## Pseudomonas phage phiKZ PHIKZ187 (Q8SCX5)

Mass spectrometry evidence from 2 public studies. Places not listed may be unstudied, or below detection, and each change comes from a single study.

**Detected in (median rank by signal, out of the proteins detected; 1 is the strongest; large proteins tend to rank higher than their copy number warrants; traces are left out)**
* cultured cells (Pseudomonas aeruginosa with Pseudomonas phage phiKZ); rank 790 of 3000 (2 studies, 780 to 810)

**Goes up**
* phiKZ infection (5 min) vs uninfected, without Juk [Pseudomonas aeruginosa cells grown in culture]: 6.9-fold (n=3)

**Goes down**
* Juk-expressing vs Juk-lacking cells, both infected with phiKZ for 5 min [Pseudomonas aeruginosa cells grown in culture]: 4-fold (n=3)